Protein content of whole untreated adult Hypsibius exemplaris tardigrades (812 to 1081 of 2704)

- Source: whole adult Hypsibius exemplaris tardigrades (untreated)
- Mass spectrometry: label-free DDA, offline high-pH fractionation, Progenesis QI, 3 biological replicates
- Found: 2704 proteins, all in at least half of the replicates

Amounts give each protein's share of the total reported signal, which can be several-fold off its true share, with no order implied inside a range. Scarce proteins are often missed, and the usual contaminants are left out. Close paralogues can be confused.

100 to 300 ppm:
gene_name	accession	protein
BV898_00008	A0A1W0XEF8	Pumilio-like protein 2
BV898_00035	A0A1W0XEI5	Titin
BV898_00036	A0A1W0XEV1	IgA FC receptor
BV898_00054	A0A1W0XEW7	Uncharacterized protein
BV898_00067	A0A1W0XER6	Ornithine aminotransferase
BV898_00071	A0A1W0XEM7	Putative Vitamin K-dependent protein C
BV898_00080	A0A1W0XEV6	Putative Neural/ectodermal development factor IMP-L2
BV898_00092	A0A1W0XEN4	Phosphodiesterase
BV898_00397	A0A1W0XD91	Annexin A4
BV898_00546	A0A1W0XDS2	Methylcrotonoyl-CoA carboxylase
BV898_00587	A0A1W0XE56	Phage tail protein
BV898_00836	A0A1W0XCC1	Putative Barrier-to-autointegration factor B
BV898_00861	A0A1W0XCT6	Geranylgeranyl pyrophosphate synthase
BV898_00921	A0A1W0XCM6	Filaggrin
BV898_00951	A0A1W0XCQ9	Coronin
BV898_00978	A0A1W0XCS8	Mitogen-activated protein kinase
BV898_01169	A0A1W0XBS7	Dolichyl-diphosphooligosaccharide--protein glycotransferase
BV898_01188	A0A1W0XBU9	Angiotensin-converting enzyme
BV898_01218	A0A1W0XC48	CAP domain-containing protein
BV898_01279	A0A1W0XCA4	DNA-directed RNA polymerase subunit beta
BV898_01431	A0A1W0XBF8	Neuronal calcium sensor 1
BV898_01495	A0A1W0XAX4	Uncharacterized protein
BV898_01499	A0A1W0XA76	Putative LDLR chaperone boca
BV898_01518	A0A1W0XAN0	RuvB-like helicase
BV898_01574	A0A1W0XB29	Transmembrane emp24 domain-containing protein 9
BV898_01586	A0A1W0XAH3	Insulin-degrading enzyme
BV898_01598	A0A1W0XAW3	Tropomodulin
BV898_01640	A0A1W0XAY5	Saposin B-type domain-containing protein
BV898_01683	A0A1W0XB30	GrpE protein homolog
BV898_01813	A0A1W0XAC5	Late endosomal/lysosomal adaptor and MAPK and MTOR activator 5
BV898_01874	A0A1W0X9X3	NADH dehydrogenase [ubiquinone] 1 beta subcomplex subunit 10
BV898_02016	A0A1W0X9S2	Homogentisate 1,2-dioxygenase
BV898_02190	A0A1W0X8Y1	Cathepsin L
BV898_02192	A0A1W0X955	Cytochrome c oxidase assembly protein COX16 homolog, mitochondrial
BV898_02209	A0A1W0X900	Protein mago nashi
BV898_02231	A0A1W0X993	Alpha-soluble NSF attachment protein
BV898_02298	A0A1W0X9L3	EF-hand domain-containing protein
BV898_02538	A0A1W0X779	Eukaryotic translation initiation factor 3 subunit M
BV898_02553	A0A1W0X838	Putative Large-conductance mechanosensitive channel
BV898_02636	A0A1W0X7L1	Eukaryotic translation initiation factor 5B
BV898_02673	A0A1W0X817	Transcription elongation factor SPT5
BV898_02679	A0A1W0X856	Aromatic-L-amino-acid decarboxylase
BV898_02689	A0A1W0X8G8	Maestro heat-like repeat-containing protein family member 1
BV898_02874	A0A1W0X6I1	Putative ATP synthase subunit delta, mitochondrial
BV898_02975	A0A1W0X6R1	Putative SH3 domain-binding glutamic acid-rich protein-like protein
BV898_02980	A0A1W0X7M4	Putative U6 snRNA-associated Sm-like protein LSm6
BV898_02990	A0A1W0X5Z8	Putative Insulin-like growth factor-binding protein-related protein 1
BV898_03001	A0A1W0X607	UV excision repair protein RAD23
BV898_03091	A0A1W0X6C5	Late embryogenesis abundant protein
BV898_03111	A0A1W0X6E2	Transmembrane 9 superfamily member
BV898_03178	A0A1W0X5D1	UDP-glucuronosyltransferase
BV898_03511	A0A1W0X5T6	Fructose-bisphosphatase
BV898_03515	A0A1W0X580	Capsid protein
BV898_03568	A0A1W0X4R4	GTP-binding protein SAR1
BV898_03576	A0A1W0X4V9	Fumarylacetoacetase
BV898_03577	A0A1W0X4S3	Dipeptidyl peptidase 2
BV898_03642	A0A1W0X4P2	Nucleobindin-2
BV898_03765	A0A1W0X4Q2	eIF-2-alpha kinase activator GCN1
BV898_03798	A0A1W0X4E1	Putative Survival of motor neuron-related-splicing factor 30
BV898_03923	A0A1W0X3S5	Putative General stress protein 69
BV898_03939	A0A1W0X441	Putative Endothelial differentiation-related factor 1-like protein
BV898_04013	A0A1W0X3V0	DUF2807 domain-containing protein
BV898_04032	A0A1W0X3U4	Unconventional myosin-Ic
BV898_04073	A0A1W0X305	Macrophage migration inhibitory factor
BV898_04182	A0A1W0X3G2	Myosin light chain kinase, smooth muscle
BV898_04251	A0A1W0X2G6	Fibroin heavy chain-like
BV898_04268	A0A1W0X2S0	Clustered mitochondria protein-like protein
BV898_04317	A0A1W0X2P7	1,4-alpha-glucan branching enzyme
BV898_04472	A0A1W0X2H2	Putative Nose resistant to fluoxetine protein 6
BV898_04692	A0A1W0X1Z9	Histone acetyltransferase
BV898_04915	A0A1W0X119	Putative Spartin
BV898_04924	A0A1W0X147	LYR motif-containing protein 9
BV898_04962	A0A1W0X165	Protein sleepless
BV898_05065	A0A1W0X0J0	Putative Small glutamine-rich tetratricopeptide repeat-containing protein alpha
BV898_05380	A0A1W0WZG2	Exportin-1
BV898_05512	A0A1W0WZ40	Sorting nexin-6
BV898_05577	A0A1W0WZB3	V-type proton ATPase subunit D
BV898_05677	A0A1W0WYV8	Aminopeptidase N
BV898_05752	A0A1W0WYC1	Calcyclin-binding protein
BV898_05776	A0A1W0WYD8	Very-long-chain 3-oxoacyl-CoA reductase-B
BV898_05816	A0A1W0WYM9	TMF_TATA_bd domain-containing protein
BV898_06108	A0A1W0WXB9	Glucose-6-phosphate
BV898_06308	A0A1W0WX41	Putative maltose O-acetyltransferase
BV898_06401	A0A1W0WWQ4	Leucine-rich repeat-containing protein 47
BV898_06411	A0A1W0WWS1	Solute carrier family 25 member 7
BV898_06425	A0A1W0WWU4	Tyrosine--tRNA ligase
BV898_06448	A0A1W0WWA1	H/ACA ribonucleoprotein complex subunit
BV898_06527	A0A1W0WWG2	Nesprin-1
BV898_06597	A0A1W0WVX9	Malic enzyme
BV898_06804	A0A1W0WVI2	Splicing factor 3B subunit 1
BV898_06903	A0A1W0WV08	Putative Coiled-coil domain-containing protein
BV898_06928	A0A1W0WV48	Serrate RNA effector molecule homolog
BV898_06969	A0A1W0WUS5	Putative LIM and SH3 domain protein Lasp
BV898_06996	A0A1W0WUR1	Putative RNA-binding protein 15B
BV898_07023	A0A1W0WUS6	Vacuolar protein sorting-associated protein 4B
BV898_07078	A0A1W0WUE0	Complex I-49kD
BV898_07086	A0A1W0WUE2	3-hydroxyisobutyrate dehydrogenase
BV898_07209	A0A1W0WU98	AP-2 complex subunit mu
BV898_07373	A0A1W0WTR8	Tetraspanin
BV898_07381	A0A1W0WTN5	ZP domain-containing protein
BV898_07527	A0A1W0WT50	Putative Ribonuclease UK114
BV898_07537	A0A1W0WT10	NADH-cytochrome b5 reductase
BV898_07558	A0A1W0WT49	1,5-anhydro-D-fructose reductase
BV898_07589	A0A1W0WT77	Histone deacetylase 11
BV898_07617	A0A1W0WT88	Lon protease homolog, mitochondrial
BV898_07662	A0A1W0WST9	Eukaryotic translation initiation factor 5
BV898_07714	A0A1W0WSH2	Kinesin heavy chain
BV898_07720	A0A1W0WSF9	26S proteasome non-ATPase regulatory subunit 6
BV898_07762	A0A1W0WSJ7	Chromodomain-helicase-DNA-binding protein 3-like protein
BV898_07795	A0A1W0WSN0	Proteasome activator complex subunit 4
BV898_07847	A0A1W0WS99	Putative Chloride intracellular channel exc-4
BV898_07964	A0A1W0WSA0	Putative Charged multivesicular body protein 4b
BV898_08013	A0A1W0WRS1	Putative Cathepsin B-like cysteine proteinase 4
BV898_08110	A0A1W0WRJ0	DnaJ-like protein subfamily C member 13
BV898_08160	A0A1W0WRC2	Aminoacyl tRNA synthase complex-interacting multifunctional protein 1
BV898_08338	A0A1W0WQY5	Histone H2A
BV898_08402	A0A1W0WQI8	Putative Solute carrier family 12 member 8
BV898_08435	A0A1W0WQN9	Putative Conserved regulator of innate immunity protein 3
BV898_08470	A0A1W0WQ87	Canalicular multispecific organic anion transporter 2
BV898_08512	A0A1W0WQE7	Multidrug resistance-associated protein 1
BV898_08522	A0A1W0WQF4	Phosphoinositide phospholipase C
BV898_08523	A0A1W0WQD2	Methylmalonyl-CoA mutase
BV898_08640	A0A1W0WQ11	IST1 homolog
BV898_08769	A0A1W0WPQ5	Glycogen [starch] synthase
BV898_08956	A0A1W0WP04	Hydroxyacyl-coenzyme A dehydrogenase, mitochondrial
BV898_09013	A0A1W0WNP9	Leukotriene A-4 hydrolase
BV898_09024	A0A1W0WNV9	Secreted protein
BV898_09029	A0A1W0WNX7	AAI domain-containing protein
BV898_09146	A0A1W0WNJ4	Alcohol dehydrogenase
BV898_09203	A0A1W0WNE6	26S proteasome non-ATPase regulatory subunit 8
BV898_09249	A0A1W0WMY1	Adenine phosphoribosyltransferase
BV898_09258	A0A1W0WN15	Eukaryotic translation initiation factor 4C
BV898_09259	A0A1W0WN22	Chromo domain-containing protein
BV898_09287	A0A1W0WN80	Putative Cytochrome b-c1 complex subunit 2, mitochondrial
BV898_09416	A0A1W0WMK3	Putative 2-oxoglutarate dehydrogenase E1 component DHKTD1, mitochondrial
BV898_09465	A0A1W0WMQ8	Putative Translocon-associated protein subunit beta
BV898_09569	A0A1W0WM14	Ig-like domain-containing protein
BV898_09620	A0A1W0WMA9	High mobility group protein DSP1
BV898_09624	A0A1W0WM66	TRPL protein
BV898_09967	A0A1W0WKX2	Vesicular integral-membrane protein VIP36
BV898_10151	A0A1W0WKE0	Signal recognition particle subunit SRP68
BV898_10283	A0A1W0WK28	Isoamyl acetate-hydrolyzing esterase 1 homolog
BV898_10490	A0A1W0WJ70	Neprilysin
BV898_10677	A0A1W0WJ56	Arginase
BV898_10688	A0A1W0WJ66	Formimidoyltransferase-cyclodeaminase
BV898_10706	A0A1W0WIN4	Golgi resident protein GCP60
BV898_10708	A0A1W0WIQ7	Acetyl-CoA carboxylase
BV898_10846	A0A1W0WIE3	Galactokinase
BV898_10880	A0A1W0WIE0	Low-density lipoprotein receptor-related protein 2
BV898_10964	A0A1W0WI11	Spaetzle domain-containing protein
BV898_10983	A0A1W0WHZ7	Dihydrolipoamide acetyltransferase component of pyruvate dehydrogenase complex
BV898_11107	A0A1W0WHQ8	Phospholipase A2
BV898_11108	A0A1W0WHR7	Phospholipase A2
BV898_11124	A0A1W0WHF6	Proteasome subunit beta
BV898_11126	A0A1W0WHE0	Putative Proteasome subunit beta type-2
BV898_11178	A0A1W0WHL1	Eukaryotic translation initiation factor 3 subunit H
BV898_11212	A0A1W0WHJ2	Putative Sulfotransferase 1C2
BV898_11319	A0A1W0WH14	Cytochrome b-c1 complex subunit Rieske, mitochondrial
BV898_11330	A0A1W0WH09	ATP synthase subunit e, mitochondrial
BV898_11425	A0A1W0WGX5	Sidoreflexin
BV898_11432	A0A1W0WGR1	Transmembrane 9 superfamily member
BV898_11525	A0A1W0WGG1	Putative Serine/arginine-rich splicing factor 1A
BV898_11615	A0A1W0WG18	RNA helicase
BV898_11671	A0A1W0WFV2	Putative Interferon-related developmental regulator 1
BV898_11679	A0A1W0WFX3	Actin-related protein 6
BV898_11777	A0A1W0WFL8	Sulfite oxidase
BV898_11898	A0A1W0WFF0	Importin-8
BV898_11976	A0A1W0WEX6	Carbonyl reductase (NADPH)
BV898_12066	A0A1W0WEN4	Putative Chymotrypsinogen 2
BV898_12401	A0A1W0WDX0	Putative Neural cell adhesion molecule 1
BV898_12434	A0A1W0WDW4	Glucosidase 2 subunit beta
BV898_12481	A0A1W0WDI5	Phosphatidylinositol-binding clathrin assembly protein LAP
BV898_12601	A0A1W0WD85	HTH psq-type domain-containing protein
BV898_12779	A0A1W0WCK1	UDP-glucose:glycoprotein glucosyltransferase 1
BV898_12805	A0A1W0WCP5	Nuclear pore membrane glycoprotein 210
BV898_12881	A0A1W0WCC6	Beta-glucosidase
BV898_12892	A0A1W0WCJ1	GCS light chain
BV898_12902	A0A1W0WCK7	Putative tRNA (Guanine(26)-N(2))-dimethyltransferase
BV898_12904	A0A1W0WCD1	ML domain-containing protein
BV898_12976	A0A1W0WC01	Eukaryotic translation initiation factor 3 subunit K
BV898_13009	A0A1W0WC74	Guanine nucleotide-binding protein G(I) subunit alpha
BV898_13070	A0A1W0WBS5	Putative Apoptotic chromatin condensation inducer in the nucleus
BV898_13253	A0A1W0WBB7	Coatomer subunit epsilon
BV898_13257	A0A1W0WBB3	DNA topoisomerase I
BV898_13266	A0A1W0WB71	26S protease regulatory subunit 6B
BV898_13272	A0A1W0WBC6	NADH dehydrogenase [ubiquinone] flavoprotein 2, mitochondrial
BV898_13422	A0A1W0WAW4	Multidrug resistance-associated protein 1
BV898_13576	A0A1W0WAB7	Group XV phospholipase A2
BV898_13795	A0A1W0W9N6	Ribose-5-phosphate isomerase
BV898_13800	A0A1W0W9T9	Histone deacetylase
BV898_13844	A0A1W0W9J2	RNA-binding protein
BV898_13946	A0A1W0W969	Putative Dihydropteridine reductase
BV898_14087	A0A1W0W8U6	Putative ATP synthase subunit f, mitochondrial
BV898_14193	A0A1W0W8K8	Guanine nucleotide-binding protein subunit alpha-11
BV898_14290	A0A1W0W899	CCR4-NOT transcription complex subunit 3
EIF6	A0A1W0WN40	Eukaryotic translation initiation factor 6

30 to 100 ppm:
gene	accession	protein_name
BV898_00048	A0A1W0XEP0	Collagen alpha-1(IV) chain
BV898_00184	A0A1W0XEZ9	VDE domain-containing protein
BV898_00237	A0A1W0XF62	2-oxoisovalerate dehydrogenase subunit beta, mitochondrial
BV898_00483	A0A1W0XDI3	Glutathione S-transferase omega
BV898_01053	A0A1W0XD12	AFG3-like protein 2
BV898_01543	A0A1W0XB23	DnaJ-like protein subfamily A member 1
BV898_01618	A0A1W0XAY4	Ubiquitin-like-conjugating enzyme ATG3
BV898_01735	A0A1W0XAW9	Putative Thioredoxin, mitochondrial
BV898_01825	A0A1W0XA61	Ubiquitin-conjugating enzyme E2 N
BV898_01855	A0A1W0X9W1	ADP-ribosylation factor-like protein 8A
BV898_02193	A0A1W0X8L9	F-box-like/WD repeat-containing protein TBL1XR1
BV898_02285	A0A1W0X957	Metastasis-associated protein MTA3
BV898_02293	A0A1W0X8S2	Putative Gamma-interferon-inducible lysosomal thiol reductase
BV898_02397	A0A1W0X7Z7	Elongation factor Ts, mitochondrial
BV898_02420	A0A1W0X8N2	MAM domain-containing protein
BV898_02449	A0A1W0X883	Putative Transmembrane protein 214
BV898_02883	A0A1W0X6I6	Putative Dehydrogenase/reductase SDR family member 11
BV898_03157	A0A1W0X722	Multidrug resistance protein 1
BV898_03300	A0A1W0X633	Ig-like domain-containing protein
BV898_03323	A0A1W0X6E0	ATPase ASNA1 homolog
BV898_03337	A0A1W0X6F8	G_PROTEIN_RECEP_F1_2 domain-containing protein
BV898_03617	A0A1W0X4I8	Serine-rich adhesin for platelets
BV898_03721	A0A1W0X3Z1	Uncharacterized protein
BV898_03754	A0A1W0X4A1	Protein VPRBP
BV898_03944	A0A1W0X3M4	Peptidylprolyl isomerase
BV898_04686	A0A1W0X2C4	Putative Xaa-Pro dipeptidase
BV898_04773	A0A1W0X1B9	Putative Co-chaperone protein daf-41
BV898_04893	A0A1W0X100	E3 ubiquitin-protein ligase UBR4
BV898_04951	A0A1W0X1L4	Epoxide hydrolase
BV898_05261	A0A1W0WZN2	Glutathione synthetase
BV898_05284	A0A1W0WZR6	Protein CDV3 homolog
BV898_05331	A0A1W0WZY1	Ig-like domain-containing protein
BV898_05484	A0A1W0WZ05	Epimerase domain-containing protein
BV898_05599	A0A1W0WYN1	Putative Aromatic-amino-acid aminotransferase 1
BV898_05727	A0A1W0WYA6	Xaa-Pro aminopeptidase 1
BV898_05934	A0A1W0WYE2	Dihydropyrimidinase
BV898_06375	A0A1W0WWN3	Quinone oxidoreductase
BV898_06831	A0A1W0WVH3	Inositol polyphosphate 1-phosphatase
BV898_06963	A0A1W0WUM3	DUF1963 domain-containing protein
BV898_07085	A0A1W0WUE1	Glycogen synthase kinase-3 beta
BV898_07262	A0A1W0WU07	Acyloxyacyl hydrolase
BV898_07407	A0A1W0WTQ7	Aminomethyltransferase
BV898_07418	A0A1W0WTW8	Chitin-binding type-2 domain-containing protein
BV898_07455	A0A1W0WTD7	5'-AMP-activated protein kinase subunit gamma-2
BV898_07819	A0A1W0WS68	Adenosine kinase
BV898_07823	A0A1W0WS76	Putative Synapse-associated protein 1
BV898_08119	A0A1W0WRK7	U1 small nuclear ribonucleoprotein 70 kDa
BV898_08141	A0A1W0WRP5	Ras-like protein 2
BV898_08206	A0A1W0WRD1	Putative histone-binding protein Caf1
BV898_08403	A0A1W0WQL0	MICOS complex subunit
BV898_08631	A0A1W0WPW2	Ammonium transporter Rh type B
BV898_09055	A0A1W0WNU7	Ubiquitin-like modifier-activating enzyme 6
BV898_09263	A0A1W0WN96	Putative Na(+)/H(+) exchange regulatory cofactor NHE-RF2
BV898_09426	A0A1W0WML5	Beta-soluble NSF attachment protein
BV898_09572	A0A1W0WM34	NADH dehydrogenase [ubiquinone] 1 alpha subcomplex subunit 9, mitochondrial
BV898_09858	A0A1W0WL37	Myb_DNA-bind_5 domain-containing protein
BV898_09944	A0A1W0WL08	Nodal modulator 3
BV898_10030	A0A1W0WKU0	UDP-glucuronosyltransferase
BV898_10043	A0A1W0WKQ2	Threonine synthase-like 2
BV898_10471	A0A1W0WJH7	Vesicular acetylcholine transporter
BV898_10502	A0A1W0WJC1	Protein phosphatase 1 regulatory subunit 7
BV898_10651	A0A1W0WIU2	Cystathionine gamma-lyase
BV898_11261	A0A1W0WH62	Putative Neuroligin-4, X-linked
BV898_11353	A0A1W0WGW8	Protein NipSnap
BV898_11685	A0A1W0WFW3	Putative Heterochromatin-associated protein MENT
BV898_11789	A0A1W0WFQ2	Late embryogenesis abundant protein D-29
BV898_11956	A0A1W0WF92	DNA-directed RNA polymerase II subunit RPB3
BV898_12005	A0A1W0WF03	Uncharacterized protein
BV898_12606	A0A1W0WDD3	Ras-related protein Rab-11A
BV898_12754	A0A1W0WCV1	Serine/threonine-protein phosphatase
BV898_12956	A0A1W0WCC7	Putative Lupus La protein-like protein A
BV898_13598	A0A1W0WA83	Synaptotagmin
BV898_13802	A0A1W0W9N0	RRM domain-containing protein
BV898_14163	A0A1W0W8H9	Cytochrome P450 2J6